== Pyridoxal phosphate homeostasis protein (PROSC), Homo sapiens ==

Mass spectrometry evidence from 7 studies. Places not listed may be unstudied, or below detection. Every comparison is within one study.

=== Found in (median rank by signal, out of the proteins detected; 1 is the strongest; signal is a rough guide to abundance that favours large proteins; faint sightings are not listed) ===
T2 cells — #680 of 4700 (1 study)
brain microvascular endothelial cells — #1000 of 4400 (2 studies, 880 to 1100)
coronary artery smooth muscle cells — #1100 of 3600 (2 studies, 420 to 1700)
ReN-derived astrocytes — #950 of 2300 (1 study)
craniopharyngioma — #2600 of 5300 (1 study)

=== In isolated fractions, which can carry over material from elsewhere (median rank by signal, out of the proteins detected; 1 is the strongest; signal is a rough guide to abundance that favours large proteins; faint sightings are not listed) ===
brain microvascular endothelial cells, extracellular vesicles — #850 of 2900 (1 study)